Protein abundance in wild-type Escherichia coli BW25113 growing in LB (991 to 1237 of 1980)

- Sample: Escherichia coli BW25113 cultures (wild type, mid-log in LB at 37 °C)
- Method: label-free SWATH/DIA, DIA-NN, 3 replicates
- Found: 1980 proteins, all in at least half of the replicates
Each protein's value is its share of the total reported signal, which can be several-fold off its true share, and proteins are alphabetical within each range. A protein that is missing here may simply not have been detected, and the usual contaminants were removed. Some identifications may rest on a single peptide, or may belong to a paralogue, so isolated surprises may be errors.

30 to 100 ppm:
{"Gene": "alaA", "Protein name": "Glutamate-pyruvate aminotransferase AlaA"}
{"Gene": "alaC", "Protein name": "Glutamate-pyruvate aminotransferase AlaC"}
{"Gene": "amn", "Protein name": "AMP nucleosidase"}
{"Gene": "ansA", "Protein name": "L-asparaginase 1"}
{"Gene": "arcB", "Protein name": "Aerobic respiration control sensor protein ArcB"}
{"Gene": "argG", "Protein name": "Argininosuccinate synthase"}
{"Gene": "aroD", "Protein name": "3-dehydroquinate dehydratase"}
{"Gene": "aroE", "Protein name": "Shikimate dehydrogenase (NADP(+))"}
{"Gene": "aroH", "Protein name": "Phospho-2-dehydro-3-deoxyheptonate aldolase, Trp-sensitive"}
{"Gene": "artP", "Protein name": "Arginine transport ATP-binding protein ArtP"}
{"Gene": "bolA", "Protein name": "DNA-binding transcriptional regulator BolA"}
{"Gene": "btsR", "Protein name": "Transcriptional regulatory protein BtsR"}
{"Gene": "chrR", "Protein name": "Quinone reductase"}
{"Gene": "cmoB", "Protein name": "tRNA U34 carboxymethyltransferase"}
{"Gene": "coaBC", "Protein name": "Coenzyme A biosynthesis bifunctional protein CoaBC"}
{"Gene": "cobB", "Protein name": "NAD-dependent protein deacylase"}
{"Gene": "codA", "Protein name": "Cytosine deaminase"}
{"Gene": "cpdB", "Protein name": "2',3'-cyclic-nucleotide 2'-phosphodiesterase/3'-nucleotidase"}
{"Gene": "cspB", "Protein name": "Cold shock-like protein CspB"}
{"Gene": "cueO", "Protein name": "Multicopper oxidase CueO"}
{"Gene": "cyaY", "Protein name": "Iron-sulfur cluster assembly protein CyaY"}
{"Gene": "cysE", "Protein name": "Serine acetyltransferase"}
{"Gene": "cysG", "Protein name": "Siroheme synthase"}
{"Gene": "cysH", "Protein name": "Phosphoadenosine 5'-phosphosulfate reductase"}
{"Gene": "cysI", "Protein name": "Sulfite reductase [NADPH] hemoprotein beta-component"}
{"Gene": "cysM", "Protein name": "Cysteine synthase B"}
{"Gene": "cysP", "Protein name": "Thiosulfate-binding protein"}
{"Gene": "cysQ", "Protein name": "3'(2'),5'-bisphosphate nucleotidase CysQ"}
{"Gene": "cysZ", "Protein name": "Sulfate transporter CysZ"}
{"Gene": "cytR", "Protein name": "HTH-type transcriptional repressor CytR"}
{"Gene": "dadX", "Protein name": "Alanine racemase, catabolic"}
{"Gene": "dapF", "Protein name": "Diaminopimelate epimerase"}
{"Gene": "dctA", "Protein name": "Aerobic C4-dicarboxylate transport protein"}
{"Gene": "dcyD", "Protein name": "D-cysteine desulfhydrase"}
{"Gene": "dedD", "Protein name": "Cell division protein DedD"}
{"Gene": "degQ", "Protein name": "Periplasmic pH-dependent serine endoprotease DegQ"}
{"Gene": "dhaK", "Protein name": "PEP-dependent dihydroxyacetone kinase, dihydroxyacetone-binding subunit DhaK"}
{"Gene": "diaA", "Protein name": "DnaA initiator-associating protein DiaA"}
{"Gene": "dkgB", "Protein name": "Methylglyoxal reductase DkgB"}
{"Gene": "dnaG", "Protein name": "DNA primase"}
{"Gene": "dsbG", "Protein name": "Thiol:disulfide interchange protein DsbG"}
{"Gene": "dtd/tdcB", "Protein name": "D-aminoacyl-tRNA deacylase"}
{"Gene": "efeO", "Protein name": "Iron uptake system component EfeO"}
{"Gene": "elaB", "Protein name": "Protein ElaB"}
{"Gene": "entB", "Protein name": "Enterobactin synthase component B"}
{"Gene": "epd", "Protein name": "D-erythrose-4-phosphate dehydrogenase"}
{"Gene": "epmA", "Protein name": "Elongation factor P--(R)-beta-lysine ligase"}
{"Gene": "exbB", "Protein name": "Biopolymer transport protein ExbB"}
{"Gene": "exbD", "Protein name": "Biopolymer transport protein ExbD"}
{"Gene": "fbaB", "Protein name": "Fructose-bisphosphate aldolase class 1"}
{"Gene": "fimA", "Protein name": "Type-1 fimbrial protein, A chain"}
{"Gene": "focA", "Protein name": "Formate channel FocA"}
{"Gene": "frmB", "Protein name": "S-formylglutathione hydrolase FrmB"}
{"Gene": "ftsE", "Protein name": "Cell division ATP-binding protein FtsE"}
{"Gene": "ftsN", "Protein name": "Cell division protein FtsN"}
{"Gene": "ftsP", "Protein name": "Cell division protein FtsP"}
{"Gene": "fucI", "Protein name": "L-fucose isomerase"}
{"Gene": "fucU", "Protein name": "L-fucose mutarotase"}
{"Gene": "fumC", "Protein name": "Fumarate hydratase class II"}
{"Gene": "garR", "Protein name": "2-hydroxy-3-oxopropionate reductase"}
{"Gene": "ghrA", "Protein name": "Glyoxylate/hydroxypyruvate reductase A"}
{"Gene": "glcG", "Protein name": "Protein GlcG"}
{"Gene": "glgA", "Protein name": "Glycogen synthase"}
{"Gene": "glgC", "Protein name": "Glucose-1-phosphate adenylyltransferase"}
{"Gene": "glnP", "Protein name": "Glutamine transport system permease protein GlnP"}
{"Gene": "gltB", "Protein name": "Glutamate synthase [NADPH] large chain"}
{"Gene": "gltD", "Protein name": "Glutamate synthase [NADPH] small chain"}
{"Gene": "gpmB", "Protein name": "Probable phosphoglycerate mutase GpmB"}
{"Gene": "gpr", "Protein name": "L-glyceraldehyde 3-phosphate reductase"}
{"Gene": "gsk", "Protein name": "Guanosine-inosine kinase"}
{"Gene": "gstB", "Protein name": "Glutathione S-transferase GstB"}
{"Gene": "gutQ", "Protein name": "Arabinose 5-phosphate isomerase GutQ"}
{"Gene": "hemG", "Protein name": "Protoporphyrinogen IX dehydrogenase [quinone]"}
{"Gene": "hemN", "Protein name": "Oxygen-independent coproporphyrinogen III oxidase"}
{"Gene": "hexR", "Protein name": "HTH-type transcriptional regulator HexR"}
{"Gene": "hflD", "Protein name": "High frequency lysogenization protein HflD"}
{"Gene": "hisC", "Protein name": "Histidinol-phosphate aminotransferase"}
{"Gene": "hisD", "Protein name": "Histidinol dehydrogenase"}
{"Gene": "holE", "Protein name": "DNA polymerase III subunit theta"}
{"Gene": "hrpA", "Protein name": "ATP-dependent RNA helicase HrpA"}
{"Gene": "hsdR", "Protein name": "Type I restriction enzyme EcoKI endonuclease subunit"}
{"Gene": "hxpA", "Protein name": "Hexitol phosphatase A"}
{"Gene": "hybA", "Protein name": "Hydrogenase-2 operon protein HybA"}
{"Gene": "hybD", "Protein name": "Hydrogenase 2 maturation protease"}
{"Gene": "ilvD", "Protein name": "Dihydroxy-acid dehydratase"}
{"Gene": "iraP", "Protein name": "Anti-adapter protein IraP"}
{"Gene": "katE", "Protein name": "Catalase HPII"}
{"Gene": "kdsD", "Protein name": "Arabinose 5-phosphate isomerase KdsD"}
{"Gene": "lipB", "Protein name": "Octanoyltransferase"}
{"Gene": "loiP", "Protein name": "Metalloprotease LoiP"}
{"Gene": "lolA", "Protein name": "Outer-membrane lipoprotein carrier protein"}
{"Gene": "lptM", "Protein name": "LPS-assembly lipoprotein LptM"}
{"Gene": "lrhA", "Protein name": "Probable HTH-type transcriptional regulator LrhA"}
{"Gene": "lysP", "Protein name": "Lysine-specific permease LysP"}
{"Gene": "mak", "Protein name": "Fructokinase"}
{"Gene": "malF", "Protein name": "Maltose/maltodextrin transport system permease protein MalF"}
{"Gene": "manY", "Protein name": "PTS system mannose-specific EIIC component"}
{"Gene": "mdoB", "Protein name": "Phosphoglycerol transferase I"}
{"Gene": "menC", "Protein name": "o-succinylbenzoate synthase"}
{"Gene": "metH", "Protein name": "Methionine synthase"}
{"Gene": "metN", "Protein name": "Methionine import ATP-binding protein MetN"}
{"Gene": "mfd", "Protein name": "Transcription-repair-coupling factor"}
{"Gene": "minC", "Protein name": "Septum site-determining protein MinC"}
{"Gene": "mqo", "Protein name": "Malate:quinone oxidoreductase"}
{"Gene": "mraY", "Protein name": "Phospho-N-acetylmuramoyl-pentapeptide-transferase"}
{"Gene": "mreC", "Protein name": "Cell shape-determining protein MreC"}
{"Gene": "mrr", "Protein name": "Type IV methyl-directed restriction enzyme EcoKMrr"}
{"Gene": "msrA", "Protein name": "Peptide methionine sulfoxide reductase MsrA"}
{"Gene": "mtfA", "Protein name": "Mlc titration factor A"}
{"Gene": "mtlD", "Protein name": "Mannitol-1-phosphate 5-dehydrogenase"}
{"Gene": "murD", "Protein name": "UDP-N-acetylmuramoylalanine--D-glutamate ligase"}
{"Gene": "murF", "Protein name": "UDP-N-acetylmuramoyl-tripeptide--D-alanyl-D-alanine ligase"}
{"Gene": "murQ", "Protein name": "N-acetylmuramic acid 6-phosphate etherase"}
{"Gene": "nadC", "Protein name": "Nicotinate-nucleotide pyrophosphorylase [carboxylating]"}
{"Gene": "nagC", "Protein name": "DNA-binding transcriptional dual regulator NagC"}
{"Gene": "nanK", "Protein name": "N-acetylmannosamine kinase"}
{"Gene": "nanR", "Protein name": "HTH-type transcriptional repressor NanR"}
{"Gene": "nanT", "Protein name": "Sialic acid transporter NanT"}
{"Gene": "nlpD", "Protein name": "Murein hydrolase activator NlpD"}
{"Gene": "nrdR", "Protein name": "Transcriptional repressor NrdR"}
{"Gene": "nrfA", "Protein name": "Cytochrome c-552"}
{"Gene": "ompW", "Protein name": "Outer membrane protein W"}
{"Gene": "panZ", "Protein name": "PanD regulatory factor"}
{"Gene": "pdxH", "Protein name": "Pyridoxine/pyridoxamine 5'-phosphate oxidase"}
{"Gene": "pdxK", "Protein name": "Pyridoxine/pyridoxal/pyridoxamine kinase"}
{"Gene": "plaP", "Protein name": "Low-affinity putrescine importer PlaP"}
{"Gene": "pncB", "Protein name": "Nicotinate phosphoribosyltransferase"}
{"Gene": "potC", "Protein name": "Spermidine/putrescine transport system permease protein PotC"}
{"Gene": "poxB", "Protein name": "Pyruvate dehydrogenase [ubiquinone]"}
{"Gene": "pqiB", "Protein name": "Intermembrane transport protein PqiB"}
{"Gene": "pqiC", "Protein name": "Intermembrane transport lipoprotein PqiC"}
{"Gene": "preT", "Protein name": "NAD-dependent dihydropyrimidine dehydrogenase subunit PreT"}
{"Gene": "proP", "Protein name": "Proline/betaine transporter"}
{"Gene": "proW", "Protein name": "Glycine betaine/proline betaine transport system permease protein ProW"}
{"Gene": "ptsP", "Protein name": "Phosphoenolpyruvate-dependent phosphotransferase system"}
{"Gene": "purD", "Protein name": "Phosphoribosylamine--glycine ligase"}
{"Gene": "purE", "Protein name": "N5-carboxyaminoimidazole ribonucleotide mutase"}
{"Gene": "purF", "Protein name": "Amidophosphoribosyltransferase"}
{"Gene": "purM", "Protein name": "Phosphoribosylformylglycinamidine cyclo-ligase"}
{"Gene": "pyrB", "Protein name": "Aspartate carbamoyltransferase catalytic subunit"}
{"Gene": "pyrI", "Protein name": "Aspartate carbamoyltransferase regulatory chain"}
{"Gene": "queF", "Protein name": "NADPH-dependent 7-cyano-7-deazaguanine reductase"}
{"Gene": "radA", "Protein name": "DNA repair protein RadA"}
{"Gene": "rapZ", "Protein name": "RNase adapter protein RapZ"}
{"Gene": "rbsA", "Protein name": "Ribose import ATP-binding protein RbsA"}
{"Gene": "rbsC", "Protein name": "Ribose import permease protein RbsC"}
{"Gene": "relA", "Protein name": "GTP pyrophosphokinase"}
{"Gene": "relB", "Protein name": "Antitoxin RelB"}
{"Gene": "rffH", "Protein name": "Glucose-1-phosphate thymidylyltransferase 2"}
{"Gene": "rhlE", "Protein name": "ATP-dependent RNA helicase RhlE"}
{"Gene": "ribD", "Protein name": "Riboflavin biosynthesis protein RibD"}
{"Gene": "ribF", "Protein name": "Bifunctional riboflavin kinase/FMN adenylyltransferase"}
{"Gene": "rlmB", "Protein name": "23S rRNA (guanosine-2'-O-)-methyltransferase RlmB"}
{"Gene": "rlmF", "Protein name": "Ribosomal RNA large subunit methyltransferase F"}
{"Gene": "rlmG", "Protein name": "Ribosomal RNA large subunit methyltransferase G"}
{"Gene": "rlmH", "Protein name": "Ribosomal RNA large subunit methyltransferase H"}
{"Gene": "rlpA", "Protein name": "Endolytic peptidoglycan transglycosylase RlpA"}
{"Gene": "rna", "Protein name": "Ribonuclease I"}
{"Gene": "rng", "Protein name": "Ribonuclease G"}
{"Gene": "rnk", "Protein name": "Regulator of nucleoside diphosphate kinase"}
{"Gene": "rnt", "Protein name": "Ribonuclease T"}
{"Gene": "rob", "Protein name": "Right origin-binding protein"}
{"Gene": "rpoE", "Protein name": "ECF RNA polymerase sigma-E factor"}
{"Gene": "rpoN", "Protein name": "RNA polymerase sigma-54 factor"}
{"Gene": "rseB", "Protein name": "Sigma-E factor regulatory protein RseB"}
{"Gene": "rseP", "Protein name": "Regulator of sigma-E protease RseP"}
{"Gene": "rsgA", "Protein name": "Small ribosomal subunit biogenesis GTPase RsgA"}
{"Gene": "rsmE", "Protein name": "Ribosomal RNA small subunit methyltransferase E"}
{"Gene": "rstA", "Protein name": "Transcriptional regulatory protein RstA"}
{"Gene": "sapA", "Protein name": "Probable ABC transporter periplasmic-binding protein SapA"}
{"Gene": "sbcB", "Protein name": "Exodeoxyribonuclease I"}
{"Gene": "secE", "Protein name": "Protein translocase subunit SecE"}
{"Gene": "selA", "Protein name": "L-seryl-tRNA(Sec) selenium transferase"}
{"Gene": "smrB", "Protein name": "Ribosome rescue factor SmrB"}
{"Gene": "sohB", "Protein name": "Probable protease SohB"}
{"Gene": "spoT", "Protein name": "Bifunctional (p)ppGpp synthase/hydrolase SpoT"}
{"Gene": "sppA", "Protein name": "Protease 4"}
{"Gene": "sseB", "Protein name": "Protein SseB"}
{"Gene": "surE", "Protein name": "5'/3'-nucleotidase SurE"}
{"Gene": "tas", "Protein name": "Protein tas"}
{"Gene": "tdcE", "Protein name": "PFL-like enzyme TdcE"}
{"Gene": "tehB", "Protein name": "Tellurite methyltransferase"}
{"Gene": "tesB", "Protein name": "Acyl-CoA thioesterase 2"}
{"Gene": "thrB", "Protein name": "Homoserine kinase"}
{"Gene": "tmk", "Protein name": "Thymidylate kinase"}
{"Gene": "tolR", "Protein name": "Tol-Pal system protein TolR"}
{"Gene": "trhO", "Protein name": "tRNA uridine(34) hydroxylase"}
{"Gene": "trmH", "Protein name": "tRNA (guanosine(18)-2'-O)-methyltransferase"}
{"Gene": "trpA", "Protein name": "Tryptophan synthase alpha chain"}
{"Gene": "ung", "Protein name": "Uracil-DNA glycosylase"}
{"Gene": "ushA", "Protein name": "Protein UshA"}
{"Gene": "uspD", "Protein name": "Universal stress protein D"}
{"Gene": "uspE", "Protein name": "Universal stress protein E"}
{"Gene": "uvrA", "Protein name": "UvrABC system protein A"}
{"Gene": "waaF", "Protein name": "Lipopolysaccharide heptosyltransferase 2"}
{"Gene": "waaQ", "Protein name": "Lipopolysaccharide heptosyltransferase 3"}
{"Gene": "waaU", "Protein name": "Putative lipopolysaccharide heptosyltransferase 4"}
{"Gene": "wbbJ", "Protein name": "Putative lipopolysaccharide biosynthesis O-acetyl transferase WbbJ"}
{"Gene": "wecB", "Protein name": "UDP-N-acetylglucosamine 2-epimerase"}
{"Gene": "wecE", "Protein name": "dTDP-4-amino-4,6-dideoxygalactose transaminase"}
{"Gene": "yacG", "Protein name": "DNA gyrase inhibitor YacG"}
{"Gene": "yajD", "Protein name": "Putative HNH nuclease YajD"}
{"Gene": "ybaK", "Protein name": "Cys-tRNA(Pro)/Cys-tRNA(Cys) deacylase YbaK"}
{"Gene": "ybaY", "Protein name": "Uncharacterized lipoprotein YbaY"}
{"Gene": "ybbO", "Protein name": "Uncharacterized oxidoreductase YbbO"}
{"Gene": "ybeL", "Protein name": "Uncharacterized protein YbeL"}
{"Gene": "ybjQ", "Protein name": "UPF0145 protein YbjQ"}
{"Gene": "ycbX", "Protein name": "Uncharacterized protein YcbX"}
{"Gene": "yccJ", "Protein name": "Uncharacterized protein YccJ"}
{"Gene": "yceF", "Protein name": "7-methyl-GTP pyrophosphatase"}
{"Gene": "ycfH", "Protein name": "Uncharacterized metal-dependent hydrolase YcfH"}
{"Gene": "yciH", "Protein name": "Uncharacterized protein YciH"}
{"Gene": "yciI", "Protein name": "Protein YciI"}
{"Gene": "yciK", "Protein name": "Uncharacterized oxidoreductase YciK"}
{"Gene": "ydbK", "Protein name": "Probable pyruvate-flavodoxin oxidoreductase"}
{"Gene": "ydeN", "Protein name": "Uncharacterized sulfatase YdeN"}
{"Gene": "ydhQ", "Protein name": "Protein YdhQ"}
{"Gene": "ydhR", "Protein name": "Putative monooxygenase YdhR"}
{"Gene": "yebO", "Protein name": "Uncharacterized protein YebO"}
{"Gene": "yebY", "Protein name": "Uncharacterized protein YebY"}
{"Gene": "yecA", "Protein name": "Uncharacterized protein YecA"}
{"Gene": "yeiR", "Protein name": "Zinc chaperone YeiR"}
{"Gene": "yejL", "Protein name": "UPF0352 protein YejL"}
{"Gene": "yfaY", "Protein name": "NMN amidohydrolase-like protein YfaY"}
{"Gene": "yfcD", "Protein name": "Uncharacterized Nudix hydrolase YfcD"}
{"Gene": "yfdH", "Protein name": "Prophage bactoprenol glucosyl transferase homolog"}
{"Gene": "yggN", "Protein name": "Uncharacterized protein YggN"}
{"Gene": "yggT", "Protein name": "Uncharacterized protein YggT"}
{"Gene": "ygiB", "Protein name": "UPF0441 protein YgiB"}
{"Gene": "ygjR", "Protein name": "Uncharacterized oxidoreductase YgjR"}
{"Gene": "yhbW", "Protein name": "Luciferase-like monooxygenase"}
{"Gene": "yheO", "Protein name": "Uncharacterized protein YheO"}
{"Gene": "yhhX", "Protein name": "Uncharacterized oxidoreductase YhhX"}
{"Gene": "yhiI", "Protein name": "Uncharacterized protein YhiI"}
{"Gene": "yibT", "Protein name": "Uncharacterized protein YibT"}
{"Gene": "yieP", "Protein name": "Uncharacterized HTH-type transcriptional regulator YieP"}
{"Gene": "yihX", "Protein name": "Alpha-D-glucose 1-phosphate phosphatase YihX"}
{"Gene": "yjaG", "Protein name": "Uncharacterized protein YjaG"}
{"Gene": "yjhU", "Protein name": "Uncharacterized transcriptional regulator YjhU"}
{"Gene": "yjjA", "Protein name": "Uncharacterized protein YjjA"}
{"Gene": "yjjI", "Protein name": "Uncharacterized protein YjjI"}
{"Gene": "yoaB", "Protein name": "RutC family protein YoaB"}
{"Gene": "yoaC", "Protein name": "Uncharacterized protein YoaC"}
{"Gene": "ypfH", "Protein name": "Esterase YpfH"}
{"Gene": "yqcA", "Protein name": "Flavodoxin YqcA"}
{"Gene": "zipA", "Protein name": "Cell division protein ZipA"}
{"Gene": "zntA", "Protein name": "Zinc/cadmium/lead-transporting P-type ATPase"}